== Drosophila melanogaster Dmel\CG17266 (Peptidyl-prolyl cis-trans isomerase) [Q4V5H1] ==

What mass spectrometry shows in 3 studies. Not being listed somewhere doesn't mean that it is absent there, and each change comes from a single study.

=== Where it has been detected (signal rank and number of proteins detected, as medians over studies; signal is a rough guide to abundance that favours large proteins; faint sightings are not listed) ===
prepupa	no. 3500 of 6900 (1 study)
larva	no. 3200 of 5100 (2 studies, 3100 to 3400)

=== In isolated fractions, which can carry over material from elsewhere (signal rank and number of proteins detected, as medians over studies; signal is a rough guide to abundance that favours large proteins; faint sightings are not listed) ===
L2-4 cells, cytoplasm	no. 840 of 3300 (1 study)
L2-4 cells, chromatin	no. 860 of 3400 (1 study)
L2-4 cells, soluble nuclear extract	no. 1100 of 3800 (1 study)